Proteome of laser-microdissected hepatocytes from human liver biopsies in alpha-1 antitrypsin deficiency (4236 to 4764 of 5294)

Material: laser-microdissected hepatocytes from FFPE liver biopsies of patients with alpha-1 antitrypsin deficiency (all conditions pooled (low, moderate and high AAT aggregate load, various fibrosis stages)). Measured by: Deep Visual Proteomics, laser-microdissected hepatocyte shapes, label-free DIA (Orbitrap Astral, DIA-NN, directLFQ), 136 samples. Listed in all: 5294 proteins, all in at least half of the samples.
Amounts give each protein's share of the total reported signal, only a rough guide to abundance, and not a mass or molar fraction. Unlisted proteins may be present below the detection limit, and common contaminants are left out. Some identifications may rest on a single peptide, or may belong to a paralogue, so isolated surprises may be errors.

{"symbol": "C19orf25", "share (ppm)": 2.4}
{"symbol": "PLK2", "share (ppm)": 2.4}
{"symbol": "NPRL3", "share (ppm)": 2.4}
{"symbol": "CRYBG1", "share (ppm)": 2.4}
{"symbol": "NAA35", "share (ppm)": 2.4}
{"symbol": "TMEM177", "share (ppm)": 2.4}
{"symbol": "MKRN2", "share (ppm)": 2.4}
{"symbol": "TIMM29", "share (ppm)": 2.4}
{"symbol": "LRIF1", "share (ppm)": 2.4}
{"symbol": "SLC35A4", "share (ppm)": 2.4}
{"symbol": "SMYD5", "share (ppm)": 2.4}
{"symbol": "LAMTOR2", "share (ppm)": 2.4}
{"symbol": "FKBP15", "share (ppm)": 2.4}
{"symbol": "TAPBPL", "share (ppm)": 2.4}
{"symbol": "TRMT1L", "share (ppm)": 2.4}
{"symbol": "MORN1", "share (ppm)": 2.4}
{"symbol": "CUTC", "share (ppm)": 2.4}
{"symbol": "VMP1", "share (ppm)": 2.4}
{"symbol": "TMUB1", "share (ppm)": 2.4}
{"symbol": "TRIM22", "share (ppm)": 2.4}
{"symbol": "GAS2", "share (ppm)": 2.4}
{"symbol": "MRPS25", "share (ppm)": 2.4}
{"symbol": "SCAP", "share (ppm)": 2.4}
{"symbol": "ECE1", "share (ppm)": 2.4}
{"symbol": "SNTA1", "share (ppm)": 2.4}
{"symbol": "RSL24D1", "share (ppm)": 2.3}
{"symbol": "LEMD3", "share (ppm)": 2.3}
{"symbol": "MRPL53", "share (ppm)": 2.3}
{"symbol": "COMMD4", "share (ppm)": 2.3}
{"symbol": "INTS14", "share (ppm)": 2.3}
{"symbol": "SLC12A2", "share (ppm)": 2.3}
{"symbol": "TSPAN8", "share (ppm)": 2.3}
{"symbol": "CARD19", "share (ppm)": 2.3}
{"symbol": "POLG2", "share (ppm)": 2.3}
{"symbol": "ZMPSTE24", "share (ppm)": 2.3}
{"symbol": "SCYL2", "share (ppm)": 2.3}
{"symbol": "LAGE3", "share (ppm)": 2.3}
{"symbol": "GIGYF2", "share (ppm)": 2.3}
{"symbol": "TSSK6", "share (ppm)": 2.3}
{"symbol": "PTGIS", "share (ppm)": 2.3}
{"symbol": "DPH2", "share (ppm)": 2.3}
{"symbol": "SLURP2", "share (ppm)": 2.3}
{"symbol": "PFKP", "share (ppm)": 2.3}
{"symbol": "NUP43", "share (ppm)": 2.3}
{"symbol": "FADS1", "share (ppm)": 2.3}
{"symbol": "OGG1", "share (ppm)": 2.3}
{"symbol": "NT5C3A", "share (ppm)": 2.3}
{"symbol": "TTC39B", "share (ppm)": 2.3}
{"symbol": "ISCA1", "share (ppm)": 2.3}
{"symbol": "CTBS", "share (ppm)": 2.3}
{"symbol": "OSMR", "share (ppm)": 2.3}
{"symbol": "RANBP10", "share (ppm)": 2.3}
{"symbol": "NDUFB7", "share (ppm)": 2.3}
{"symbol": "PTDSS2", "share (ppm)": 2.3}
{"symbol": "PRORP", "share (ppm)": 2.3}
{"symbol": "GRTP1", "share (ppm)": 2.3}
{"symbol": "ALKBH5", "share (ppm)": 2.3}
{"symbol": "FAF1", "share (ppm)": 2.3}
{"symbol": "VPS53", "share (ppm)": 2.3}
{"symbol": "TNIP2", "share (ppm)": 2.3}
{"symbol": "MRPL16", "share (ppm)": 2.3}
{"symbol": "ENTPD8", "share (ppm)": 2.3}
{"symbol": "SPON1", "share (ppm)": 2.3}
{"symbol": "PXK", "share (ppm)": 2.3}
{"symbol": "CLN8", "share (ppm)": 2.2}
{"symbol": "SLC16A1", "share (ppm)": 2.2}
{"symbol": "POLR2G", "share (ppm)": 2.2}
{"symbol": "IRS1", "share (ppm)": 2.2}
{"symbol": "HS3ST3B1/HS3ST3A1", "share (ppm)": 2.2}
{"symbol": "DYNC2H1", "share (ppm)": 2.2}
{"symbol": "KIF1C", "share (ppm)": 2.2}
{"symbol": "MBD1", "share (ppm)": 2.2}
{"symbol": "CDK9", "share (ppm)": 2.2}
{"symbol": "USP38", "share (ppm)": 2.2}
{"symbol": "IFIT5", "share (ppm)": 2.2}
{"symbol": "PDE4D", "share (ppm)": 2.2}
{"symbol": "ADA2", "share (ppm)": 2.2}
{"symbol": "TMEM82", "share (ppm)": 2.2}
{"symbol": "ATE1", "share (ppm)": 2.2}
{"symbol": "MAP3K7", "share (ppm)": 2.2}
{"symbol": "PEX11A", "share (ppm)": 2.2}
{"symbol": "MTMR12", "share (ppm)": 2.2}
{"symbol": "ITSN2", "share (ppm)": 2.2}
{"symbol": "SEC62", "share (ppm)": 2.2}
{"symbol": "MISP3", "share (ppm)": 2.2}
{"symbol": "USP21", "share (ppm)": 2.2}
{"symbol": "SERPINA9", "share (ppm)": 2.2}
{"symbol": "GSK3A", "share (ppm)": 2.2}
{"symbol": "SF3B5", "share (ppm)": 2.2}
{"symbol": "PAWR", "share (ppm)": 2.2}
{"symbol": "PMF1", "share (ppm)": 2.2}
{"symbol": "UBE2E1/UBE2E3/UBE2E2", "share (ppm)": 2.2}
{"symbol": "CYSTM1", "share (ppm)": 2.2}
{"symbol": "KRTCAP2", "share (ppm)": 2.2}
{"symbol": "HSPA12B", "share (ppm)": 2.2}
{"symbol": "DBR1", "share (ppm)": 2.2}
{"symbol": "UACA", "share (ppm)": 2.2}
{"symbol": "POLR2C", "share (ppm)": 2.2}
{"symbol": "CXorf38", "share (ppm)": 2.2}
{"symbol": "TTC21A", "share (ppm)": 2.2}
{"symbol": "DAB2IP", "share (ppm)": 2.2}
{"symbol": "APTX", "share (ppm)": 2.2}
{"symbol": "MNDA", "share (ppm)": 2.2}
{"symbol": "CIAPIN1", "share (ppm)": 2.1}
{"symbol": "PTCD1", "share (ppm)": 2.1}
{"symbol": "SLC29A1", "share (ppm)": 2.1}
{"symbol": "NSUN4", "share (ppm)": 2.1}
{"symbol": "ELP5", "share (ppm)": 2.1}
{"symbol": "RBM5", "share (ppm)": 2.1}
{"symbol": "PECAM1", "share (ppm)": 2.1}
{"symbol": "GCFC2", "share (ppm)": 2.1}
{"symbol": "RPAP3", "share (ppm)": 2.1}
{"symbol": "EXOSC9", "share (ppm)": 2.1}
{"symbol": "CRELD2", "share (ppm)": 2.1}
{"symbol": "DUS3L", "share (ppm)": 2.1}
{"symbol": "RPF2", "share (ppm)": 2.1}
{"symbol": "CLCN7", "share (ppm)": 2.1}
{"symbol": "TIMM10B", "share (ppm)": 2.1}
{"symbol": "WDR12", "share (ppm)": 2.1}
{"symbol": "TMBIM1", "share (ppm)": 2.1}
{"symbol": "MYCBP", "share (ppm)": 2.1}
{"symbol": "WIPF1", "share (ppm)": 2.1}
{"symbol": "IFT172", "share (ppm)": 2.1}
{"symbol": "PPIL2", "share (ppm)": 2.1}
{"symbol": "FAM120B", "share (ppm)": 2.1}
{"symbol": "CPNE8", "share (ppm)": 2.1}
{"symbol": "SIPA1L1", "share (ppm)": 2.1}
{"symbol": "PSME4", "share (ppm)": 2.1}
{"symbol": "NAV2", "share (ppm)": 2.1}
{"symbol": "PPP2R1B", "share (ppm)": 2.1}
{"symbol": "NEMF", "share (ppm)": 2.1}
{"symbol": "RFC1", "share (ppm)": 2.1}
{"symbol": "PLCG1", "share (ppm)": 2.1}
{"symbol": "RPS21", "share (ppm)": 2.1}
{"symbol": "SRC", "share (ppm)": 2.1}
{"symbol": "NAA30", "share (ppm)": 2.1}
{"symbol": "CELF1", "share (ppm)": 2.1}
{"symbol": "TM9SF1", "share (ppm)": 2.1}
{"symbol": "ADAM10", "share (ppm)": 2}
{"symbol": "FOCAD", "share (ppm)": 2}
{"symbol": "CHMP2B", "share (ppm)": 2}
{"symbol": "SLC43A1", "share (ppm)": 2}
{"symbol": "HTATSF1", "share (ppm)": 2}
{"symbol": "CAMP", "share (ppm)": 2}
{"symbol": "MTHFR", "share (ppm)": 2}
{"symbol": "SLC6A12", "share (ppm)": 2}
{"symbol": "LAMA4", "share (ppm)": 2}
{"symbol": "PRPF38B", "share (ppm)": 2}
{"symbol": "HLCS", "share (ppm)": 2}
{"symbol": "WDR59", "share (ppm)": 2}
{"symbol": "ELMOD3", "share (ppm)": 2}
{"symbol": "IGHG3", "share (ppm)": 2}
{"symbol": "FYTTD1", "share (ppm)": 2}
{"symbol": "TERF2", "share (ppm)": 2}
{"symbol": "ABCC11", "share (ppm)": 2}
{"symbol": "LTBP4", "share (ppm)": 2}
{"symbol": "AKAP9", "share (ppm)": 2}
{"symbol": "GLT8D1", "share (ppm)": 2}
{"symbol": "PLEKHO2", "share (ppm)": 2}
{"symbol": "EXOSC5", "share (ppm)": 2}
{"symbol": "GGA1", "share (ppm)": 2}
{"symbol": "EIF2AK4", "share (ppm)": 2}
{"symbol": "COIL", "share (ppm)": 2}
{"symbol": "YTHDF3", "share (ppm)": 2}
{"symbol": "VASN", "share (ppm)": 2}
{"symbol": "ADNP", "share (ppm)": 2}
{"symbol": "EXOSC7", "share (ppm)": 2}
{"symbol": "LIMD1", "share (ppm)": 2}
{"symbol": "LIG4", "share (ppm)": 2}
{"symbol": "ARFGAP3", "share (ppm)": 2}
{"symbol": "RNF40", "share (ppm)": 2}
{"symbol": "TIA1", "share (ppm)": 1.9}
{"symbol": "BROX", "share (ppm)": 1.9}
{"symbol": "CFAP99", "share (ppm)": 1.9}
{"symbol": "MRPL33", "share (ppm)": 1.9}
{"symbol": "RALGPS2", "share (ppm)": 1.9}
{"symbol": "APBB1IP", "share (ppm)": 1.9}
{"symbol": "ADGB", "share (ppm)": 1.9}
{"symbol": "FAM210A", "share (ppm)": 1.9}
{"symbol": "F8A1", "share (ppm)": 1.9}
{"symbol": "CTSS", "share (ppm)": 1.9}
{"symbol": "HERC4", "share (ppm)": 1.9}
{"symbol": "ATG2B", "share (ppm)": 1.9}
{"symbol": "GDAP1", "share (ppm)": 1.9}
{"symbol": "OTUD6B", "share (ppm)": 1.9}
{"symbol": "PHPT1", "share (ppm)": 1.9}
{"symbol": "IRAK4", "share (ppm)": 1.9}
{"symbol": "NMRAL1", "share (ppm)": 1.9}
{"symbol": "PCOLCE", "share (ppm)": 1.9}
{"symbol": "MMP9", "share (ppm)": 1.9}
{"symbol": "BORCS5", "share (ppm)": 1.9}
{"symbol": "UBLCP1", "share (ppm)": 1.9}
{"symbol": "CSNK1G2/CSNK1G3", "share (ppm)": 1.9}
{"symbol": "GPAT3", "share (ppm)": 1.9}
{"symbol": "NELFA", "share (ppm)": 1.9}
{"symbol": "MRPL55", "share (ppm)": 1.9}
{"symbol": "COMMD7", "share (ppm)": 1.9}
{"symbol": "OAS1", "share (ppm)": 1.9}
{"symbol": "ARHGAP12", "share (ppm)": 1.9}
{"symbol": "GMFG", "share (ppm)": 1.9}
{"symbol": "SLC25A12", "share (ppm)": 1.9}
{"symbol": "DPY19L4", "share (ppm)": 1.9}
{"symbol": "TRABD", "share (ppm)": 1.9}
{"symbol": "TFCP2", "share (ppm)": 1.9}
{"symbol": "NOS3", "share (ppm)": 1.9}
{"symbol": "IFT80", "share (ppm)": 1.9}
{"symbol": "AGA", "share (ppm)": 1.9}
{"symbol": "LLGL1", "share (ppm)": 1.9}
{"symbol": "PPP4R1", "share (ppm)": 1.9}
{"symbol": "GCA", "share (ppm)": 1.9}
{"symbol": "DYNC1LI1", "share (ppm)": 1.9}
{"symbol": "TBC1D13", "share (ppm)": 1.9}
{"symbol": "METTL3", "share (ppm)": 1.9}
{"symbol": "NUDT4", "share (ppm)": 1.9}
{"symbol": "PDZD8", "share (ppm)": 1.9}
{"symbol": "PPP1R18", "share (ppm)": 1.8}
{"symbol": "SCO1", "share (ppm)": 1.8}
{"symbol": "DNHD1", "share (ppm)": 1.8}
{"symbol": "ATG9A", "share (ppm)": 1.8}
{"symbol": "RTKN", "share (ppm)": 1.8}
{"symbol": "MTO1", "share (ppm)": 1.8}
{"symbol": "TRMT61B", "share (ppm)": 1.8}
{"symbol": "NRDE2", "share (ppm)": 1.8}
{"symbol": "RPUSD2", "share (ppm)": 1.8}
{"symbol": "TMEM11", "share (ppm)": 1.8}
{"symbol": "UBXN7", "share (ppm)": 1.8}
{"symbol": "SMARCE1", "share (ppm)": 1.8}
{"symbol": "ANKRD28", "share (ppm)": 1.8}
{"symbol": "CYBB", "share (ppm)": 1.8}
{"symbol": "TIGD4", "share (ppm)": 1.8}
{"symbol": "CD82", "share (ppm)": 1.8}
{"symbol": "URM1", "share (ppm)": 1.8}
{"symbol": "TRUB1", "share (ppm)": 1.8}
{"symbol": "STEAP4", "share (ppm)": 1.8}
{"symbol": "CASP1", "share (ppm)": 1.8}
{"symbol": "PPP1R16A", "share (ppm)": 1.8}
{"symbol": "SOWAHA", "share (ppm)": 1.8}
{"symbol": "BTN3A1", "share (ppm)": 1.8}
{"symbol": "DNAJC2", "share (ppm)": 1.8}
{"symbol": "RNF181", "share (ppm)": 1.8}
{"symbol": "SESN2", "share (ppm)": 1.8}
{"symbol": "MRPL32", "share (ppm)": 1.8}
{"symbol": "TFPI", "share (ppm)": 1.8}
{"symbol": "IRAG2", "share (ppm)": 1.8}
{"symbol": "TRAPPC12", "share (ppm)": 1.8}
{"symbol": "KBTBD11", "share (ppm)": 1.8}
{"symbol": "AKAP8", "share (ppm)": 1.8}
{"symbol": "MRPL34", "share (ppm)": 1.8}
{"symbol": "EPB41L3", "share (ppm)": 1.8}
{"symbol": "ZHX2", "share (ppm)": 1.8}
{"symbol": "TBC1D2B", "share (ppm)": 1.7}
{"symbol": "TMEM161A", "share (ppm)": 1.7}
{"symbol": "PEA15", "share (ppm)": 1.7}
{"symbol": "WDR74", "share (ppm)": 1.7}
{"symbol": "ARHGEF11", "share (ppm)": 1.7}
{"symbol": "RBP5", "share (ppm)": 1.7}
{"symbol": "ERCC5", "share (ppm)": 1.7}
{"symbol": "MRPL35", "share (ppm)": 1.7}
{"symbol": "METTL17", "share (ppm)": 1.7}
{"symbol": "SDHD", "share (ppm)": 1.7}
{"symbol": "ISCU", "share (ppm)": 1.7}
{"symbol": "ACP6", "share (ppm)": 1.7}
{"symbol": "POLR2J/POLR2J2/POLR2J3", "share (ppm)": 1.7}
{"symbol": "CNOT9", "share (ppm)": 1.7}
{"symbol": "MIER1", "share (ppm)": 1.7}
{"symbol": "HSD52", "share (ppm)": 1.7}
{"symbol": "VIPAS39", "share (ppm)": 1.7}
{"symbol": "PATL1", "share (ppm)": 1.7}
{"symbol": "VEZT", "share (ppm)": 1.7}
{"symbol": "CD36", "share (ppm)": 1.7}
{"symbol": "GRWD1", "share (ppm)": 1.7}
{"symbol": "IRF2BP1", "share (ppm)": 1.7}
{"symbol": "WAS", "share (ppm)": 1.7}
{"symbol": "ALG12", "share (ppm)": 1.7}
{"symbol": "SNRPA", "share (ppm)": 1.7}
{"symbol": "MMGT1", "share (ppm)": 1.7}
{"symbol": "KIAA0319L", "share (ppm)": 1.7}
{"symbol": "B4GAT1", "share (ppm)": 1.7}
{"symbol": "CCDC50", "share (ppm)": 1.7}
{"symbol": "EHMT1", "share (ppm)": 1.7}
{"symbol": "SIK2", "share (ppm)": 1.7}
{"symbol": "HEPACAM", "share (ppm)": 1.7}
{"symbol": "DGAT2", "share (ppm)": 1.7}
{"symbol": "BMS1", "share (ppm)": 1.7}
{"symbol": "STK11IP", "share (ppm)": 1.7}
{"symbol": "S100A16", "share (ppm)": 1.7}
{"symbol": "GOLGA1", "share (ppm)": 1.7}
{"symbol": "SUPT4H1", "share (ppm)": 1.7}
{"symbol": "CDH5", "share (ppm)": 1.7}
{"symbol": "DDX39A", "share (ppm)": 1.7}
{"symbol": "ABT1", "share (ppm)": 1.7}
{"symbol": "C17orf75", "share (ppm)": 1.7}
{"symbol": "GSDME", "share (ppm)": 1.6}
{"symbol": "PAPOLA", "share (ppm)": 1.6}
{"symbol": "RPL30", "share (ppm)": 1.6}
{"symbol": "TTC4", "share (ppm)": 1.6}
{"symbol": "IGKV2D-24/IGKV2-24", "share (ppm)": 1.6}
{"symbol": "COLEC11", "share (ppm)": 1.6}
{"symbol": "SERPINE2", "share (ppm)": 1.6}
{"symbol": "ANTXR2", "share (ppm)": 1.6}
{"symbol": "DTNBP1", "share (ppm)": 1.6}
{"symbol": "CYP4A22", "share (ppm)": 1.6}
{"symbol": "NDC1", "share (ppm)": 1.6}
{"symbol": "PRRC2B", "share (ppm)": 1.6}
{"symbol": "FAM151A", "share (ppm)": 1.6}
{"symbol": "RIOX1", "share (ppm)": 1.6}
{"symbol": "PIGV", "share (ppm)": 1.6}
{"symbol": "PPP4R3B", "share (ppm)": 1.6}
{"symbol": "ABHD4", "share (ppm)": 1.6}
{"symbol": "ARSB", "share (ppm)": 1.6}
{"symbol": "IER3IP1", "share (ppm)": 1.6}
{"symbol": "PCM1", "share (ppm)": 1.6}
{"symbol": "MCRIP1", "share (ppm)": 1.6}
{"symbol": "GIMAP8", "share (ppm)": 1.6}
{"symbol": "BUD31", "share (ppm)": 1.6}
{"symbol": "MRPS15", "share (ppm)": 1.6}
{"symbol": "SNX14", "share (ppm)": 1.6}
{"symbol": "CEBPZ", "share (ppm)": 1.6}
{"symbol": "MARCHF5", "share (ppm)": 1.6}
{"symbol": "DDX10", "share (ppm)": 1.6}
{"symbol": "DPY30", "share (ppm)": 1.6}
{"symbol": "FBXL20", "share (ppm)": 1.6}
{"symbol": "PHAX", "share (ppm)": 1.6}
{"symbol": "ANKEF1", "share (ppm)": 1.6}
{"symbol": "CEBPB", "share (ppm)": 1.6}
{"symbol": "GDAP2", "share (ppm)": 1.6}
{"symbol": "UQCC2", "share (ppm)": 1.6}
{"symbol": "ATM", "share (ppm)": 1.6}
{"symbol": "CLDN3", "share (ppm)": 1.6}
{"symbol": "PCDHA9", "share (ppm)": 1.6}
{"symbol": "DSC2", "share (ppm)": 1.6}
{"symbol": "SLC38A7", "share (ppm)": 1.6}
{"symbol": "IMMP2L", "share (ppm)": 1.6}
{"symbol": "RPRD2", "share (ppm)": 1.6}
{"symbol": "MAN2A2", "share (ppm)": 1.6}
{"symbol": "RGS5", "share (ppm)": 1.6}
{"symbol": "C2CD4C", "share (ppm)": 1.6}
{"symbol": "HSDL1", "share (ppm)": 1.6}
{"symbol": "JAKMIP1", "share (ppm)": 1.6}
{"symbol": "FAM135A", "share (ppm)": 1.6}
{"symbol": "EPB42", "share (ppm)": 1.6}
{"symbol": "PWP1", "share (ppm)": 1.6}
{"symbol": "KRAS", "share (ppm)": 1.6}
{"symbol": "APOBEC3F", "share (ppm)": 1.6}
{"symbol": "UBR1", "share (ppm)": 1.6}
{"symbol": "NRP1", "share (ppm)": 1.6}
{"symbol": "CEACAM6", "share (ppm)": 1.5}
{"symbol": "MFSD1", "share (ppm)": 1.5}
{"symbol": "WLS", "share (ppm)": 1.5}
{"symbol": "ATP8B1", "share (ppm)": 1.5}
{"symbol": "EOGT", "share (ppm)": 1.5}
{"symbol": "TOMM40L", "share (ppm)": 1.5}
{"symbol": "CTDNEP1", "share (ppm)": 1.5}
{"symbol": "LDLRAP1", "share (ppm)": 1.5}
{"symbol": "FNBP4", "share (ppm)": 1.5}
{"symbol": "JAK1", "share (ppm)": 1.5}
{"symbol": "MSH3", "share (ppm)": 1.5}
{"symbol": "EMC3", "share (ppm)": 1.5}
{"symbol": "HVCN1", "share (ppm)": 1.5}
{"symbol": "CTSF", "share (ppm)": 1.5}
{"symbol": "P4HTM", "share (ppm)": 1.5}
{"symbol": "THG1L", "share (ppm)": 1.5}
{"symbol": "SPP2", "share (ppm)": 1.5}
{"symbol": "SDCBP2", "share (ppm)": 1.5}
{"symbol": "BDP1", "share (ppm)": 1.5}
{"symbol": "ENTPD1", "share (ppm)": 1.5}
{"symbol": "PPIC", "share (ppm)": 1.5}
{"symbol": "NHLRC1", "share (ppm)": 1.5}
{"symbol": "SNX7", "share (ppm)": 1.5}
{"symbol": "IRF3", "share (ppm)": 1.5}
{"symbol": "TMEM160", "share (ppm)": 1.5}
{"symbol": "IDNK", "share (ppm)": 1.5}
{"symbol": "SEMA4G", "share (ppm)": 1.5}
{"symbol": "BRK1", "share (ppm)": 1.5}
{"symbol": "SLC6A14", "share (ppm)": 1.5}
{"symbol": "AR", "share (ppm)": 1.5}
{"symbol": "TAPBP", "share (ppm)": 1.5}
{"symbol": "MTFR1L", "share (ppm)": 1.5}
{"symbol": "COPZ2", "share (ppm)": 1.5}
{"symbol": "CNOT2", "share (ppm)": 1.5}
{"symbol": "SYTL4", "share (ppm)": 1.5}
{"symbol": "RCN3", "share (ppm)": 1.5}
{"symbol": "IL18", "share (ppm)": 1.5}
{"symbol": "TSC22D1", "share (ppm)": 1.5}
{"symbol": "IGLV1-51", "share (ppm)": 1.5}
{"symbol": "FAM110D", "share (ppm)": 1.5}
{"symbol": "POLR2M", "share (ppm)": 1.5}
{"symbol": "TLN2", "share (ppm)": 1.5}
{"symbol": "PLEKHF1", "share (ppm)": 1.5}
{"symbol": "OAF", "share (ppm)": 1.5}
{"symbol": "DDX41", "share (ppm)": 1.5}
{"symbol": "GUCY1A1", "share (ppm)": 1.5}
{"symbol": "PTPRK", "share (ppm)": 1.5}
{"symbol": "DAAM1", "share (ppm)": 1.5}
{"symbol": "TBK1", "share (ppm)": 1.5}
{"symbol": "CASP7", "share (ppm)": 1.5}
{"symbol": "MRPS31", "share (ppm)": 1.5}
{"symbol": "ATXN3", "share (ppm)": 1.4}
{"symbol": "POLB", "share (ppm)": 1.4}
{"symbol": "PLP2", "share (ppm)": 1.4}
{"symbol": "RETN", "share (ppm)": 1.4}
{"symbol": "AP1G2", "share (ppm)": 1.4}
{"symbol": "LCAT", "share (ppm)": 1.4}
{"symbol": "NOB1", "share (ppm)": 1.4}
{"symbol": "SMLR1", "share (ppm)": 1.4}
{"symbol": "DVL3", "share (ppm)": 1.4}
{"symbol": "HLTF", "share (ppm)": 1.4}
{"symbol": "HNRNPLL", "share (ppm)": 1.4}
{"symbol": "WDR13", "share (ppm)": 1.4}
{"symbol": "RHEB", "share (ppm)": 1.4}
{"symbol": "ZC3H18", "share (ppm)": 1.4}
{"symbol": "IGKV1-5", "share (ppm)": 1.4}
{"symbol": "SIDT2", "share (ppm)": 1.4}
{"symbol": "NCAM1", "share (ppm)": 1.4}
{"symbol": "ARHGAP29", "share (ppm)": 1.4}
{"symbol": "CYP2A13", "share (ppm)": 1.4}
{"symbol": "CTDP1", "share (ppm)": 1.4}
{"symbol": "HSP90AB4P", "share (ppm)": 1.4}
{"symbol": "PPP1R1A", "share (ppm)": 1.4}
{"symbol": "TXNRD3", "share (ppm)": 1.4}
{"symbol": "CHMP1A", "share (ppm)": 1.4}
{"symbol": "MKI67", "share (ppm)": 1.4}
{"symbol": "UBFD1", "share (ppm)": 1.4}
{"symbol": "GXYLT1", "share (ppm)": 1.4}
{"symbol": "ELMO1", "share (ppm)": 1.4}
{"symbol": "MTRF1", "share (ppm)": 1.4}
{"symbol": "RNMT", "share (ppm)": 1.4}
{"symbol": "NKAP", "share (ppm)": 1.4}
{"symbol": "EEF2K", "share (ppm)": 1.4}
{"symbol": "WTAP", "share (ppm)": 1.4}
{"symbol": "SMPDL3A", "share (ppm)": 1.4}
{"symbol": "MFSD10", "share (ppm)": 1.4}
{"symbol": "FN3KRP", "share (ppm)": 1.4}
{"symbol": "APOC4", "share (ppm)": 1.4}
{"symbol": "DNMT1", "share (ppm)": 1.4}
{"symbol": "COMMD1", "share (ppm)": 1.4}
{"symbol": "CLEC4G", "share (ppm)": 1.4}
{"symbol": "COA7", "share (ppm)": 1.4}
{"symbol": "UNC93B1", "share (ppm)": 1.4}
{"symbol": "RHPN2", "share (ppm)": 1.4}
{"symbol": "ANKZF1", "share (ppm)": 1.4}
{"symbol": "ENAH", "share (ppm)": 1.4}
{"symbol": "THYN1", "share (ppm)": 1.4}
{"symbol": "PPP6R3", "share (ppm)": 1.4}
{"symbol": "IGHV5-51", "share (ppm)": 1.4}
{"symbol": "RAF1", "share (ppm)": 1.4}
{"symbol": "PRADC1", "share (ppm)": 1.4}
{"symbol": "CYTH3", "share (ppm)": 1.4}
{"symbol": "PHC3", "share (ppm)": 1.3}
{"symbol": "DCAF13", "share (ppm)": 1.3}
{"symbol": "MYO18B", "share (ppm)": 1.3}
{"symbol": "PARP12", "share (ppm)": 1.3}
{"symbol": "FHL2", "share (ppm)": 1.3}
{"symbol": "WDR37", "share (ppm)": 1.3}
{"symbol": "TNPO2", "share (ppm)": 1.3}
{"symbol": "CYFIP2", "share (ppm)": 1.3}
{"symbol": "NAB1", "share (ppm)": 1.3}
{"symbol": "MATN2", "share (ppm)": 1.3}
{"symbol": "HELZ2", "share (ppm)": 1.3}
{"symbol": "TMEM45B", "share (ppm)": 1.3}
{"symbol": "IRF2BPL", "share (ppm)": 1.3}
{"symbol": "XPO5", "share (ppm)": 1.3}
{"symbol": "FAM210B", "share (ppm)": 1.3}
{"symbol": "DOCK4", "share (ppm)": 1.3}
{"symbol": "NPTN", "share (ppm)": 1.3}
{"symbol": "PLCH1", "share (ppm)": 1.3}
{"symbol": "PLLP", "share (ppm)": 1.3}
{"symbol": "YBX3", "share (ppm)": 1.3}
{"symbol": "SLC39A5", "share (ppm)": 1.3}
{"symbol": "DERL2", "share (ppm)": 1.3}
{"symbol": "BRI3BP", "share (ppm)": 1.3}
{"symbol": "PSMD10", "share (ppm)": 1.3}
{"symbol": "KDM3B", "share (ppm)": 1.3}
{"symbol": "STMN3", "share (ppm)": 1.3}
{"symbol": "UHRF2", "share (ppm)": 1.3}
{"symbol": "SARAF", "share (ppm)": 1.3}
{"symbol": "SPOUT1", "share (ppm)": 1.3}
{"symbol": "DPH1", "share (ppm)": 1.3}
{"symbol": "WIZ", "share (ppm)": 1.3}
{"symbol": "PAK4", "share (ppm)": 1.3}
{"symbol": "SCGB1D2", "share (ppm)": 1.3}
{"symbol": "ZC3HC1", "share (ppm)": 1.3}
{"symbol": "RBBP5", "share (ppm)": 1.3}
{"symbol": "RALBP1", "share (ppm)": 1.3}
{"symbol": "IGLV3-19", "share (ppm)": 1.3}
{"symbol": "LARP1B", "share (ppm)": 1.3}
{"symbol": "ABCG8", "share (ppm)": 1.3}
{"symbol": "POLRMT", "share (ppm)": 1.3}
{"symbol": "MED13L", "share (ppm)": 1.3}
{"symbol": "SLC6A3", "share (ppm)": 1.3}
{"symbol": "STAMBP", "share (ppm)": 1.3}
{"symbol": "FNBP1", "share (ppm)": 1.3}
{"symbol": "GCSH", "share (ppm)": 1.3}
{"symbol": "TDRKH", "share (ppm)": 1.3}
{"symbol": "NISCH", "share (ppm)": 1.3}
{"symbol": "PLD1", "share (ppm)": 1.3}
{"symbol": "GTF3C3", "share (ppm)": 1.3}
{"symbol": "RRP15", "share (ppm)": 1.3}
{"symbol": "SACS", "share (ppm)": 1.3}
{"symbol": "LSM14A", "share (ppm)": 1.2}
{"symbol": "MARK2", "share (ppm)": 1.2}
{"symbol": "DPAGT1", "share (ppm)": 1.2}
{"symbol": "INA", "share (ppm)": 1.2}
{"symbol": "TRMT5", "share (ppm)": 1.2}
{"symbol": "FOLH1", "share (ppm)": 1.2}
{"symbol": "BMP2K", "share (ppm)": 1.2}
{"symbol": "IER5", "share (ppm)": 1.2}
{"symbol": "FRZB", "share (ppm)": 1.2}
{"symbol": "MAST4", "share (ppm)": 1.2}
{"symbol": "CRHBP", "share (ppm)": 1.2}
{"symbol": "SLC9A9", "share (ppm)": 1.2}
{"symbol": "VPS37A", "share (ppm)": 1.2}
{"symbol": "PPP1R8", "share (ppm)": 1.2}
{"symbol": "SUDS3", "share (ppm)": 1.2}
{"symbol": "BAG5", "share (ppm)": 1.2}
{"symbol": "TGOLN2", "share (ppm)": 1.2}
{"symbol": "PRKD2", "share (ppm)": 1.2}
{"symbol": "MRPS5", "share (ppm)": 1.2}
{"symbol": "ZNRD2", "share (ppm)": 1.2}
{"symbol": "THSD4", "share (ppm)": 1.2}
{"symbol": "MYCBP2", "share (ppm)": 1.2}
{"symbol": "RPA2", "share (ppm)": 1.2}
{"symbol": "ACBD4", "share (ppm)": 1.2}
{"symbol": "DDX20", "share (ppm)": 1.2}
{"symbol": "NDUFA11", "share (ppm)": 1.2}
{"symbol": "LRATD2", "share (ppm)": 1.2}
{"symbol": "PROX1", "share (ppm)": 1.2}
{"symbol": "CYGB", "share (ppm)": 1.2}
{"symbol": "MAK16", "share (ppm)": 1.2}